Constitutive coactivator of PPAR-gamma-like protein 2 (Fam120c) in Mus musculus [Q8C3F2]

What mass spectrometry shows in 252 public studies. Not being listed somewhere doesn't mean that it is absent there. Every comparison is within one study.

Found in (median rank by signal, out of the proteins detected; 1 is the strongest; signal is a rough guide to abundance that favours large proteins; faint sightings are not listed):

primary neurons [rank 180 of 9200 (1 study)]
spinal cord stem cell cultures [rank 740 of 4900 (1 study)]
astrocytes [rank 900 of 6800 (2 studies, 690 to 1100)]
hippocampal neurons [rank 1100 of 7300 (2 studies, 920 to 1300)]
forebrain excitatory neurons [rank 1200 of 4700 (1 study)]
neural retina [rank 1500 of 6200 (2 studies, 1500 to 1600)]
midbrain [rank 1400 of 5100 (1 study)]
MIN6 cells [rank 2000 of 8300 (1 study)]
pancreatic islets [rank 1900 of 7200 (4 studies, 1200 to 3300)]
kidney glomerulus [rank 2200 of 8800 (1 study)]
cortical neurons [rank 1800 of 5500 (7 studies, 910 to 3000)]
inhibitory forebrain neurons [rank 1500 of 3800 (1 study)]
thalamus [rank 2300 of 8800 (1 study)]
retina [rank 1700 of 4500 (11 studies, middle half 1400 to 1900)]
olfactory bulb [rank 1600 of 3600 (1 study)]
hippocampal slice culture [rank 1100 of 1700 (1 study)]
pancreas [rank 2300 of 7000 (3 studies, 1400 to 2400)]
hypothalamus [rank 2200 of 6300 (5 studies, 1600 to 2800)]
forebrain [rank 2500 of 7600 (1 study)]
cerebellum [rank 2200 of 5700 (6 studies, 900 to 2500)]
cortico-hippocampal neurons [rank 1800 of 4000 (1 study)]
nucleus accumbens [rank 2100 of 5400 (1 study)]
cerebral cortex [rank 2400 of 6700 (8 studies, middle half 2300 to 2600)]
lens fiber cells [rank 1400 of 2400 (1 study)]
tibialis anterior muscle [rank 1600 of 3000 (1 study)]
spinal cord neural stem cells [rank 2200 of 5400 (1 study)]
podocytes [rank 2700 of 7400 (1 study)]
heart left ventricle [rank 2300 of 5000 (3 studies, 2000 to 2700)]
hippocampal CA pyramidal cell layer [rank 2000 of 3800 (1 study)]
glomeruli [rank 3200 of 9700 (1 study)]
brain [rank 2400 of 5800 (30 studies, middle half 2100 to 2800)]
cortical neurons (Mus musculus with West Nile virus) [rank 2200 of 4800 (1 study)]
testis [rank 3200 of 9600 (2 studies, 1100 to 5300)]
prefrontal cortex [rank 2500 of 5600 (4 studies, 1900 to 3200)]
hippocampus [rank 2400 of 4900 (25 studies, middle half 1700 to 2500)]
muscle stem cells [rank 2600 of 5900 (2 studies)]
dorsal root ganglion [rank 3100 of 7900 (3 studies, 2900 to 3200)]
spinal cord [rank 2100 of 3500 (3 studies, 1900 to 3300)]
brainstem [rank 2500 of 5000 (2 studies, 2000 to 3100)]
brown adipose tissue [rank 2800 of 6100 (3 studies, 2400 to 4900)]
frontal cortex [rank 2400 of 4200 (1 study)]
thoracic aorta [rank 3300 of 7900 (1 study)]
neuroblastoma tumor [rank 3400 of 8200 (2 studies, 3200 to 3500)]
nucleus pulposus [rank 2400 of 4300 (1 study)]
cortical GFP-negative cells [rank 2600 of 4700 (1 study)]
soleus muscle [rank 2600 of 4700 (2 studies, 2400 to 2700)]
B cells [rank 3300 of 7100 (2 studies, 2100 to 4400)]
cultured hippocampal neurons [rank 2600 of 4400 (1 study)]
mixed forebrain culture [rank 2300 of 3300 (1 study)]
neural stem cells [rank 3200 of 6500 (2 studies, 1200 to 5200)]
striatum [rank 3000 of 5700 (5 studies, 1600 to 4700)]
cortical astrocytes [rank 3300 of 6500 (1 study)]
primary myoblasts [rank 3100 of 6000 (1 study)]
glomerulus [rank 3200 of 6200 (4 studies, 1700 to 3900)]
dentate gyrus [rank 2800 of 4700 (1 study)]
skeletal muscle [rank 3000 of 5200 (4 studies, 2400 to 3600)]
left ventricle [rank 2900 of 4900 (3 studies, 2800 to 3200)]
right ventricle [rank 3000 of 5000 (2 studies, 2600 to 3300)]
cardiac outflow tract [rank 3300 of 6200 (1 study)]
left atrium [rank 3100 of 5300 (2 studies)]
heart [rank 3200 of 5400 (6 studies, 2400 to 4300)]
B16-F10 cells [rank 3700 of 7400 (1 study)]
CD8+ T cells [rank 3800 of 7700 (1 study)]
preMegE bone marrow progenitors [rank 2800 of 4200 (1 study)]
right atrium [rank 3300 of 5500 (2 studies, 3100 to 3500)]
aorta [rank 3100 of 4800 (1 study)]
Paneth cells (Mus musculus with Salmonella enterica) [rank 3000 of 4600 (1 study)]
preCFU-E bone marrow progenitors [rank 3000 of 4400 (1 study)]
fibroblasts [rank 4000 of 7900 (1 study)]
subcutaneous adipose tissue [rank 4200 of 8700 (1 study)]
gonadal adipose tissue [rank 3700 of 6400 (1 study)]
Paneth cells [rank 3100 of 4600 (1 study)]
visceral adipose tissue [rank 4300 of 8700 (1 study)]
NIH-3T3 cells [rank 3500 of 5700 (1 study)]
embryonic fibroblasts [rank 4000 of 7300 (8 studies, middle half 3800 to 4300)]
lung [rank 4300 of 8200 (6 studies, 3300 to 4800)]
tenocytes [rank 3800 of 6200 (1 study)]
brain endothelial cells [rank 4100 of 7200 (1 study)]
bEnd.3 cells [rank 3500 of 5300 (2 studies, 3200 to 3900)]
microglia [rank 3800 of 6300 (7 studies, 3200 to 4600)]
subcutaneous white adipose tissue [rank 3900 of 6100 (3 studies, 2600 to 4000)]
hepatocytes [rank 4400 of 7700 (2 studies, 4100 to 4700)]
kidney tubules [rank 3700 of 5600 (1 study)]
ovary [rank 4200 of 6900 (2 studies, 3900 to 4400)]
IMG microglial cells [rank 4600 of 8100 (1 study)]
diaphragm [rank 4000 of 6100 (1 study)]
embryonic cerebral cortex [rank 3700 of 5300 (1 study)]
liver [rank 4400 of 7300 (15 studies, middle half 3500 to 4600)]
kidney [rank 4200 of 6700 (11 studies, middle half 3500 to 4400)]
adipose tissue [rank 4100 of 6500 (1 study)]
mast cells [rank 4200 of 6600 (1 study)]
colon [rank 5000 of 9400 (2 studies, 3000 to 6900)]
stomach [rank 4500 of 7700 (3 studies, 3800 to 4700)]
sciatic nerve [rank 4400 of 7000 (3 studies, 3200 to 4500)]
C2C12 cells [rank 4500 of 7200 (1 study)]
ML-1 cells [rank 4600 of 7100 (1 study)]
NSC-34 cells [rank 4300 of 6300 (1 study)]
gonadal white adipocytes [rank 4800 of 7600 (1 study)]
lung fibroblasts [rank 4800 of 7100 (1 study)]
thymus [rank 5200 of 8000 (1 study)]
large intestine [rank 5100 of 7300 (1 study)]

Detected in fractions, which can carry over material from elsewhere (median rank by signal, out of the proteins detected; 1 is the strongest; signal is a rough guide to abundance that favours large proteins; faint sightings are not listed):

cortical neurons, membranes [rank 220 of 1900 (1 study)]
retina, membranes [rank 480 of 4200 (1 study)]
brain, pericentric heterochromatin [rank 710 of 2800 (1 study)]
brain, nucleus [rank 810 of 3100 (1 study)]
spinal cord, insoluble fraction [rank 1000 of 3800 (1 study)]
heart left ventricle, soluble fraction [rank 1400 of 5500 (1 study)]
cerebral cortex, cytosol [rank 2200 of 8200 (1 study)]
cerebral cortex, synaptoneurosomes [rank 2400 of 8600 (1 study)]

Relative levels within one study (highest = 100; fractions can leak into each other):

microglia 100, cultured microglia 35, BV-2 cells 15
brain 100, kidney 66, liver 49
brain 100, gonadal adipose tissue 54, subcutaneous white adipose tissue 49, kidney 48, down to bone marrow 28
dorsal root ganglion 100, dorsal spinal cord 93, sciatic nerve 47, paw skin 20
fractions of neural stem cells: cytosol 100, whole 53, nucleus 34

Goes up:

membrane fraction of bone marrow cells from INR leukemic mice co-cultured with bone marrow endothelial cells; Compound 27 Elovl1 inhibitor (7 days) vs vehicle: 2.5-fold (n=3)
primary CD4+ T cells from mice transduced with a Foxk1 vector vs primary CD4+ T cells from mice transduced with an empty vector; FOXK1 overexpression vs empty vector, non-stimulated: 1.6-fold (n=4)
primary CD4+ T cells from mice transduced with a Foxk1 vector vs primary CD4+ T cells from mice transduced with an empty vector; FOXK1 overexpression vs empty vector, both activated with CD3/CD28 for 24 h: 1.8-fold (n=4)
primary CD4+ T cells from mice transduced with a Foxk1 vector vs primary CD4+ T cells from mice transduced with an empty vector; FOXK1 overexpression vs empty vector, both activated with CD3/CD28 for 48 h: 1.8-fold (n=4)
mouse EPP2 pancreatic cancer cells with doxycycline-induced Cas9; 50 nM rapamycin (40 h) vs DMSO in Ctu1 knockout cells: 1.6-fold (n=5)
distant normal liver tissue of mice with hepatocellular carcinoma; HCC recurrence vs no recurrence: 2-fold (n=7)
cultured primary mouse mast cells; IgE and IL-4 vs untreated: 1.5-fold (n=4)
allograft tumors of mouse melanoma cells grown in C57BL/6 mice; Ndufs4 knockout vs non-targeting control: 1.8-fold (n=4)
neocortex lysate of CD-1 mice; E15.5 vs E14: 2.5-fold (n=3)

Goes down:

splenic CD23+ B cells from mice, purified and stimulated in vitro; TLR9 ligand added vs none, in wild-type B cells stimulated with anti-IgM and anti-CD40: 1.7-fold (n=4)
splenic CD23+ B cells from mice, purified and stimulated in vitro; TLR9 ligand added vs none, in Rock1 knockout B cells stimulated with anti-IgM and anti-CD40: 1.7-fold (n=4)
decellularized extracellular matrix of colon from mice; DSS colitis day 10 vs healthy: 2.5-fold (n=5)
EpCAM+ colonic epithelial cells sorted from distal colon of C57BL/6 mice; wild-type C. rodentium-attached cells (6 dpi) vs uninfected: 1.7-fold (n=3)
EpCAM+ colonic epithelial cells sorted from distal colon of C57BL/6 mice; CRM12 C. rodentium-attached cells (6 dpi) vs uninfected: 1.7-fold (n=3)
kidney of adult male C57BL/6 mice; sepsis-associated acute kidney injury vs sepsis without kidney injury, both 24 h after LPS: 1.5-fold (n=6)
Lin-negative leukemia stem cells sorted from spleens of leukemic mice; Slc6a6 (TauT) knockout vs wild type: 2-fold (n=5)
oocytes isolated from mouse ovaries; postnatal day 15 vs day 10: quantified only in P10 (n=6)
pancreatic islets of female mice; beta-cell Vps41 knockout vs floxed control: 1.6-fold (n=3)
sorted male germ cells from mouse testis; zygotene vs leptotene spermatocytes: 1.8-fold (n=3)

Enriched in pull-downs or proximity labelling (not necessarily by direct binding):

alpha-TC1.6 mouse pancreatic alpha cells; SMNDC1 pull-down vs control pull-down: quantified only in SMNDC1 IP (n=2)
beta-TC3 mouse pancreatic beta cells; SMNDC1 pull-down vs control pull-down: quantified only in SMNDC1 IP (n=2)
RNA-bound peptides from brain cells of 12-week-old wild-type and R6/2 Huntington's disease model mice; UV cross-linked vs non-cross-linked, wild type: 82-fold (n=5)
RNA-bound peptides from brain cells of 12-week-old wild-type and R6/2 Huntington's disease model mice; UV cross-linked vs non-cross-linked, R6/2 model: 180-fold (n=5)
affinity pull-downs from cultured mouse cells; FUS pull-down vs control pull-down: 3.6-fold (n=4)
co-immunoprecipitations from mouse N2A cells expressing HA-tagged human SFPQ variants or empty vector; wild-type SFPQ pull-down vs empty vector: 4.7-fold (n=4)
co-immunoprecipitations from mouse N2A cells expressing HA-tagged human SFPQ variants or empty vector; altSFPQ pull-down vs empty vector: 4.1-fold (n=4)
co-immunoprecipitations from mouse N2A cells expressing HA-tagged human SFPQ variants or empty vector; NLS-truncated SFPQ pull-down vs empty vector: 4.2-fold (n=4)
co-immunoprecipitations from mouse N2A cells expressing HA-tagged human SFPQ variants or empty vector; wild-type SFPQ pull-down vs empty vector, both under oxidative stress: 3-fold (n=4); this study has 2 more such comparisons

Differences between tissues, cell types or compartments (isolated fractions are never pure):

Mus musculus; brain capillary fraction vs whole brain lysate: 1.8-fold lower (n=4)
Mus musculus; kidney vs brain: 1.5-fold lower (n=2)
Mus musculus; liver vs brain: 2.1-fold lower (n=2)
mouse neural stem cells; nucleus vs cytosol: 3-fold lower (n=4)

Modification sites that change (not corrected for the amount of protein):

S436 phosphorylation (Q8C3F2): mouse 3T3-L1 adipocytes differentiated in culture; insulin (100 nM, 10 min) vs no insulin, in control cells: 7.6-fold higher (n=6)
S436 phosphorylation (Q8C3F2): mouse 3T3-L1 adipocytes differentiated in culture; insulin (100 nM, 10 min) vs no insulin, in TNF-treated cells: 3.9-fold higher (n=4)
S436 phosphorylation (Q8C3F2): mouse 3T3-L1 adipocytes differentiated in culture; insulin (100 nM, 10 min) vs no insulin, in MPQ-treated cells: 4.4-fold higher (n=4)
S436 phosphorylation (Q8C3F2): mouse 3T3-L1 adipocytes differentiated in culture; insulin (100 nM, 10 min) vs no insulin, in antimycin A-treated cells: 12-fold higher (n=4); this study has 3 more such comparisons
S436 phosphorylation (Q8C3F2): cultured hippocampal neurons from mouse embryos (DIV21); high KCl (56 mM, 5 min) vs low KCl (5.6 mM, 5 min): 1.9-fold lower (n=4)
S971 phosphorylation (Q8C3F2): isolated pancreatic islets of mice; norepinephrine (30 min) vs untreated: 1.6-fold lower (n=3)
S974 phosphorylation (Q8C3F2): muscle bundles of mice; compound 258 (30 min) vs vehicle (30 min): 7.8-fold higher (n=5)
S974 phosphorylation (Q8C3F2): isolated pancreatic islets of mice; norepinephrine (30 min) vs untreated: 1.7-fold lower (n=3)